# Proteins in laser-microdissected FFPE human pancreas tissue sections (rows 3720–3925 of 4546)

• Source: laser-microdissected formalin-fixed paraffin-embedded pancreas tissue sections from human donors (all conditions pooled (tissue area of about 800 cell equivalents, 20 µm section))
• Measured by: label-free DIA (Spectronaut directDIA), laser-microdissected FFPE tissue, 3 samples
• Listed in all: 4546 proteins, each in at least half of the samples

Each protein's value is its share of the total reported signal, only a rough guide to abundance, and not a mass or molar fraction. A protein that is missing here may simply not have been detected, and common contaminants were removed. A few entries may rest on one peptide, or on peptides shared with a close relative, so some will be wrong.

| gene name | accession | protein name | amount (ppm) |
| --- | --- | --- | --- |
| GGH | Q92820 | Gamma-glutamyl hydrolase | 39 |
| CTSG | P08311 | Cathepsin G | 39 |
| MRPS12 | O15235 | Small ribosomal subunit protein uS12m | 39 |
| MAPRE2 | Q15555 | Microtubule-associated protein RP/EB family member 2 | 39 |
| CTSA | P10619 | Lysosomal protective protein | 39 |
| ACTC1 | P68032 | Actin, alpha cardiac muscle 1 | 39 |
| DAZAP1 | Q96EP5 | DAZ-associated protein 1 | 39 |
| PLXNA1 | Q9UIW2 | Plexin-A1 | 39 |
| CDK2 | P24941 | Cyclin-dependent kinase 2 | 39 |
| INPP1 | P49441 | Inositol polyphosphate 1-phosphatase | 39 |
| RARS2 | Q5T160 | Probable arginine--tRNA ligase, mitochondrial | 39 |
| GNB4 | Q9HAV0 | Guanine nucleotide-binding protein subunit beta-4 | 38 |
| SH2B1 | Q9NRF2 | SH2B adapter protein 1 | 38 |
| CTU2 | Q2VPK5 | Cytoplasmic tRNA 2-thiolation protein 2 | 38 |
| ECM1 | Q16610 | Extracellular matrix protein 1 | 38 |
| KLHL42 | Q9P2K6 | Kelch-like protein 42 | 38 |
| USP24 | Q9UPU5 | Ubiquitin carboxyl-terminal hydrolase 24 | 38 |
| PPM1G | O15355 | Protein phosphatase 1G | 38 |
| NDUFV2 | P19404 | NADH dehydrogenase [ubiquinone] flavoprotein 2, mitochondrial | 38 |
| GFER | P55789 | FAD-linked sulfhydryl oxidase ALR | 38 |
| MRPS26 | Q9BYN8 | Small ribosomal subunit protein mS26 | 38 |
| UMAD1 | C9J7I0 | UBAP1-MVB12-associated (UMA)-domain containing protein 1 | 38 |
| S100A14 | Q9HCY8 | Protein S100-A14 | 38 |
| FKBP10 | Q96AY3 | Peptidyl-prolyl cis-trans isomerase FKBP10 | 38 |
| CAMSAP3 | Q9P1Y5 | Calmodulin-regulated spectrin-associated protein 3 | 38 |
| DTNA | Q9Y4J8 | Dystrobrevin alpha | 38 |
| SNTA1 | Q13424 | Alpha-1-syntrophin | 38 |
| IFI16/PYHIN1 | Q16666 | Gamma-interferon-inducible protein 16 | 38 |
| PKP3 | Q9Y446 | Plakophilin-3 | 38 |
| AGFG2 | O95081 | Arf-GAP domain and FG repeat-containing protein 2 | 38 |
| TMED7 | Q9Y3B3 | Transmembrane emp24 domain-containing protein 7 | 38 |
| CRLF3 | Q8IUI8 | Cytokine receptor-like factor 3 | 38 |
| SNTB2 | Q13425 | Beta-2-syntrophin | 38 |
| APOO | Q9BUR5 | MICOS complex subunit MIC26 | 38 |
| CNN1 | P51911 | Calponin-1 | 38 |
| PPP1R12C | Q9BZL4 | Protein phosphatase 1 regulatory subunit 12C | 38 |
| AFM | P43652 | Afamin | 38 |
| CDK4 | P11802 | Cyclin-dependent kinase 4 | 38 |
| EXD2 | Q9NVH0 | Exonuclease 3'-5' domain-containing protein 2 | 37 |
| MYO1F | O00160 | Unconventional myosin-If | 37 |
| FAM3A | P98173 | Protein FAM3A | 37 |
| ATPAF1 | Q5TC12 | ATP synthase mitochondrial F1 complex assembly factor 1 | 37 |
| GATA4 | P43694 | Transcription factor GATA-4 | 37 |
| CNPY4 | Q8N129 | Protein canopy homolog 4 | 37 |
| NT5C2 | P49902 | Cytosolic purine 5'-nucleotidase | 37 |
| PPP1R9B | Q96SB3 | Neurabin-2 | 37 |
| RFX2 | P48378 | DNA-binding protein RFX2 | 37 |
| A2ML1 | A8K2U0 | Alpha-2-macroglobulin-like protein 1 | 37 |
| PPP1CC | P36873 | Serine/threonine-protein phosphatase PP1-gamma catalytic subunit | 37 |
| GTF2F2 | P13984 | General transcription factor IIF subunit 2 | 37 |
| RAP2B | P61225 | Ras-related protein Rap-2b | 37 |
| SPIN1 | Q9Y657 | Spindlin-1 | 37 |
| LRPAP1 | P30533 | Alpha-2-macroglobulin receptor-associated protein | 37 |
| UQCC1 | Q9NVA1 | Ubiquinol-cytochrome c reductase complex assembly factor 1 | 37 |
| ALKBH5 | Q6P6C2 | RNA demethylase ALKBH5 | 36 |
| ACSS3 | Q9H6R3 | Acyl-CoA synthetase short-chain family member 3, mitochondrial | 36 |
| GLA | P06280 | Alpha-galactosidase A | 36 |
| NDUFS8 | O00217 | NADH dehydrogenase [ubiquinone] iron-sulfur protein 8, mitochondrial | 36 |
| TBC1D13 | Q9NVG8 | TBC1 domain family member 13 | 36 |
| RAD50 | Q92878 | DNA repair protein RAD50 | 36 |
| SUSD2 | Q9UGT4 | Sushi domain-containing protein 2 | 36 |
| AGAP3 | Q96P47 | Arf-GAP with GTPase, ANK repeat and PH domain-containing protein 3 | 36 |
| CDH5 | P33151 | Cadherin-5 | 36 |
| GGPS1 | O95749 | Geranylgeranyl pyrophosphate synthase | 36 |
| ZDHHC5 | Q9C0B5 | Palmitoyltransferase ZDHHC5 | 36 |
| TIMM9 | Q9Y5J7 | Mitochondrial import inner membrane translocase subunit Tim9 | 36 |
| MORF4L2 | Q15014 | Mortality factor 4-like protein 2 | 36 |
| PTPRF | P10586 | Receptor-type tyrosine-protein phosphatase F | 36 |
| BAZ1B | Q9UIG0 | Tyrosine-protein kinase BAZ1B | 36 |
| CBX1 | P83916 | Chromobox protein homolog 1 | 36 |
| RMND5A | Q9H871 | E3 ubiquitin-protein transferase RMND5A | 36 |
| PRRC2C | Q9Y520 | Protein PRRC2C | 36 |
| THSD4 | Q6ZMP0 | Thrombospondin type-1 domain-containing protein 4 | 36 |
| MRPS11 | P82912 | Small ribosomal subunit protein uS11m | 36 |
| ZC3H13 | Q5T200 | Zinc finger CCCH domain-containing protein 13 | 36 |
| EXOSC9 | Q06265 | Exosome complex component RRP45 | 36 |
| CKM | P06732 | Creatine kinase M-type | 36 |
| CPB2 | Q96IY4 | Carboxypeptidase B2 | 36 |
| CDC34 | P49427 | Ubiquitin-conjugating enzyme E2 R1 | 36 |
| CRMP1 | Q14194 | Dihydropyrimidinase-related protein 1 | 36 |
| GRP | P07492 | Gastrin-releasing peptide | 36 |
| PCDHB2 | Q9Y5E7 | Protocadherin beta-2 | 36 |
| NUDC | Q9Y266 | Nuclear migration protein nudC | 36 |
| ASCC1 | Q8N9N2 | Activating signal cointegrator 1 complex subunit 1 | 36 |
| RALGAPB | Q86X10 | Ral GTPase-activating protein subunit beta | 36 |
| PPP1R12A | O14974 | Protein phosphatase 1 regulatory subunit 12A | 36 |
| ENY2 | Q9NPA8 | Transcription and mRNA export factor ENY2 | 36 |
| INTS7 | Q9NVH2 | Integrator complex subunit 7 | 36 |
| ZNF598 | Q86UK7 | E3 ubiquitin-protein ligase ZNF598 | 36 |
| ANKRD40CL | Q53H64 | Putative ANKRD40 C-terminal-like protein | 35 |
| DMXL1 | Q9Y485 | DmX-like protein 1 | 35 |
| IRAK1 | P51617 | Interleukin-1 receptor-associated kinase 1 | 35 |
| NOC2L | Q9Y3T9 | Nucleolar complex protein 2 homolog | 35 |
| TOP3B | O95985 | DNA topoisomerase 3-beta-1 | 35 |
| CDS2 | O95674 | Phosphatidate cytidylyltransferase 2 | 35 |
| IGHG2 | P01859 | Immunoglobulin heavy constant gamma 2 | 35 |
| RAI14 | Q9P0K7 | Ankycorbin | 35 |
| MMRN2 | Q9H8L6 | Multimerin-2 | 35 |
| PGK2 | P07205 | Phosphoglycerate kinase 2 | 35 |
| HTATSF1 | O43719 | 17S U2 SnRNP complex component HTATSF1 | 35 |
| ARHGEF2 | Q92974 | Rho guanine nucleotide exchange factor 2 | 35 |
| NUP153 | P49790 | Nuclear pore complex protein Nup153 | 35 |
| TDP2 | O95551 | Tyrosyl-DNA phosphodiesterase 2 | 35 |
| NFIX | Q14938 | Nuclear factor 1 X-type | 35 |
| ARHGAP32 | A7KAX9 | Rho GTPase-activating protein 32 | 35 |
| ATP6V0D1 | P61421 | V-type proton ATPase subunit d 1 | 35 |
| RCN2 | Q14257 | Reticulocalbin-2 | 35 |
| CHTOP | Q9Y3Y2 | Chromatin target of PRMT1 protein | 35 |
| LRRC28 | Q86X40 | Leucine-rich repeat-containing protein 28 | 35 |
| NDUFA4 | O00483 | Cytochrome c oxidase subunit NDUFA4 | 35 |
| MVK | Q03426 | Mevalonate kinase | 35 |
| SPTA1 | P02549 | Spectrin alpha chain, erythrocytic 1 | 35 |
| SGSM1 | Q2NKQ1 | Small G protein signaling modulator 1 | 35 |
| ITCH | Q96J02 | E3 ubiquitin-protein ligase Itchy homolog | 35 |
| SURF1 | Q15526 | Surfeit locus protein 1 | 35 |
| RNF149 | Q8NC42 | E3 ubiquitin-protein ligase RNF149 | 35 |
| TEP1 | Q99973 | Telomerase protein component 1 | 35 |
| HSD3B7 | Q9H2F3 | 3 beta-hydroxysteroid dehydrogenase type 7 | 35 |
| SPECC1 | Q5M775 | Cytospin-B | 35 |
| SRPK2 | P78362 | SRSF protein kinase 2 | 35 |
| MARCKS | P29966 | Myristoylated alanine-rich C-kinase substrate | 35 |
| SH3BP1 | Q9Y3L3 | SH3 domain-binding protein 1 | 35 |
| ATP6V0C | P27449 | V-type proton ATPase 16 kDa proteolipid subunit c | 35 |
| PDLIM7 | Q9NR12 | PDZ and LIM domain protein 7 | 35 |
| SLC30A9 | Q6PML9 | Proton-coupled zinc antiporter SLC30A9, mitochondrial | 35 |
| MIX23 | Q4VC31 | Protein MIX23 | 35 |
| PKP4 | Q99569 | Plakophilin-4 | 34 |
| JCAD | Q9P266 | Junctional cadherin 5-associated protein | 34 |
| TTC28 | Q96AY4 | Tetratricopeptide repeat protein 28 | 34 |
| TRIM4 | Q9C037 | E3 ubiquitin-protein ligase TRIM4 | 34 |
| ECSIT | Q9BQ95 | Evolutionarily conserved signaling intermediate in Toll pathway, mitochondrial | 34 |
| EXOC1 | Q9NV70 | Exocyst complex component 1 | 34 |
| KIF4B | Q2VIQ3 | Chromosome-associated kinesin KIF4B | 34 |
| ARVCF | O00192 | Splicing regulator ARVCF | 34 |
| SLC3A2 | P08195 | Amino acid transporter heavy chain SLC3A2 | 34 |
| FXYD1 | O00168 | Phospholemman | 34 |
| SMPDL3A | Q92484 | Cyclic GMP-AMP phosphodiesterase SMPDL3A | 34 |
| ALOX5AP | P20292 | Arachidonate 5-lipoxygenase-activating protein | 34 |
| CCDC186 | Q7Z3E2 | Coiled-coil domain-containing protein 186 | 34 |
| SRCIN1 | Q9C0H9 | SRC kinase signaling inhibitor 1 | 34 |
| PRKACB | P22694 | cAMP-dependent protein kinase catalytic subunit beta | 34 |
| STBD1 | O95210 | Starch-binding domain-containing protein 1 | 34 |
| CANT1 | Q8WVQ1 | Soluble calcium-activated nucleotidase 1 | 34 |
| CD44 | P16070 | CD44 antigen | 34 |
| ZBED1 | O96006 | E3 SUMO-protein ligase ZBED1 | 34 |
| FBXO3 | Q9UK99 | F-box only protein 3 | 34 |
| EHMT1 | Q9H9B1 | Histone-lysine N-methyltransferase EHMT1 | 34 |
| EXOSC10 | Q01780 | Exosome complex component 10 | 34 |
| PAN2 | Q504Q3 | PAN2-PAN3 deadenylation complex catalytic subunit PAN2 | 34 |
| PGS1 | Q32NB8 | CDP-diacylglycerol--glycerol-3-phosphate 3-phosphatidyltransferase, mitochondrial | 34 |
| ITPK1 | Q13572 | Inositol-tetrakisphosphate 1-kinase | 34 |
| C12orf57 | Q99622 | Protein C10 | 34 |
| MTX3 | Q5HYI7 | Metaxin-3 | 34 |
| ZNF592 | Q92610 | Zinc finger protein 592 | 34 |
| RNASE2 | P10153 | Non-secretory ribonuclease | 34 |
| PHKB | Q93100 | Phosphorylase b kinase regulatory subunit beta | 34 |
| ALCAM | Q13740 | CD166 antigen | 34 |
| KLC1 | Q07866 | Kinesin light chain 1 | 34 |
| ARFGEF1 | Q9Y6D6 | Brefeldin A-inhibited guanine nucleotide-exchange protein 1 | 34 |
| SEH1L | Q96EE3 | Nucleoporin SEH1 | 34 |
| DTD2 | Q96FN9 | D-aminoacyl-tRNA deacylase 2 | 34 |
| TMEM230 | Q96A57 | Transmembrane protein 230 | 34 |
| ZSCAN18 | Q8TBC5 | Zinc finger and SCAN domain-containing protein 18 | 34 |
| ALDOC | P09972 | Fructose-bisphosphate aldolase C | 34 |
| RCN3 | Q96D15 | Reticulocalbin-3 | 34 |
| MID1 | O15344 | E3 ubiquitin-protein ligase Midline-1 | 34 |
| CORO2B | Q9UQ03 | Coronin-2B | 34 |
| QSOX1 | O00391 | Sulfhydryl oxidase 1 | 34 |
| SYNRG | Q9UMZ2 | Synergin gamma | 34 |
| SHOC2 | Q9UQ13 | Leucine-rich repeat protein SHOC-2 | 34 |
| UAP1 | Q16222 | UDP-N-acetylhexosamine pyrophosphorylase | 33 |
| CFC1B/CFC1 | P0CG36 | Cryptic family protein 1B | 33 |
| HLA-DQB1 | P01920 | HLA class II histocompatibility antigen, DQ beta 1 chain | 33 |
| ERG28 | Q9UKR5 | Ergosterol biosynthetic protein 28 homolog | 33 |
| MICALL1 | Q8N3F8 | MICAL-like protein 1 | 33 |
| MRPL58 | Q14197 | Large ribosomal subunit protein mL62 | 33 |
| DGKA | P23743 | Diacylglycerol kinase alpha | 33 |
| IGHV4-61/IGHV4-39/IGHV4-59/… | A0A0C4DH41 | Immunoglobulin heavy variable 4-61 | 33 |
| TUT4 | Q5TAX3 | Terminal uridylyltransferase 4 | 33 |
| CYP20A1 | Q6UW02 | Cytochrome P450 20A1 | 33 |
| RBFOX3/RBFOX2/RBFOX1 | A6NFN3 | RNA binding protein fox-1 homolog 3 | 33 |
| TBRG4 | Q969Z0 | FAST kinase domain-containing protein 4 | 33 |
| ZBTB8OS | Q8IWT0 | Protein archease | 33 |
| EIF4E3 | Q8N5X7 | Eukaryotic translation initiation factor 4E type 3 | 33 |
| TMX2 | Q9Y320 | Thioredoxin-related transmembrane protein 2 | 33 |
| PAK3 | O75914 | Serine/threonine-protein kinase PAK 3 | 33 |
| UBXN7 | O94888 | UBX domain-containing protein 7 | 33 |
| SLC4A2 | P04920 | Anion exchange protein 2 | 33 |
| EHBP1L1 | Q8N3D4 | EH domain-binding protein 1-like protein 1 | 33 |
| CP | P00450 | Ceruloplasmin | 33 |
| RNF185 | Q96GF1 | E3 ubiquitin-protein ligase RNF185 | 33 |
| ALOX5 | P09917 | Polyunsaturated fatty acid 5-lipoxygenase | 32 |
| CCNY | Q8ND76 | Cyclin-Y | 32 |
| FIS1 | Q9Y3D6 | Mitochondrial fission 1 protein | 32 |
| GIMAP1 | Q8WWP7 | GTPase IMAP family member 1 | 32 |
| C4A/C4B | P0C0L4 | Complement C4-A | 32 |
| NUP85 | Q9BW27 | Nuclear pore complex protein Nup85 | 32 |
| RASAL1 | O95294 | RasGAP-activating-like protein 1 | 32 |
| MSMO1 | Q15800 | Methylsterol monooxygenase 1 | 32 |
| PRKCA | P17252 | Protein kinase C alpha type | 32 |
| SERPINC1 | P01008 | Antithrombin-III | 32 |
| OGDHL | Q9ULD0 | 2-oxoglutarate dehydrogenase-like, mitochondrial | 32 |
| UBE2Q2 | Q8WVN8 | Ubiquitin-conjugating enzyme E2 Q2 | 32 |
| BCL2L2 | Q92843 | Bcl-2-like protein 2 | 32 |
| NEGR1 | Q7Z3B1 | Neuronal growth regulator 1 | 32 |
| ARID2 | Q68CP9 | AT-rich interactive domain-containing protein 2 | 32 |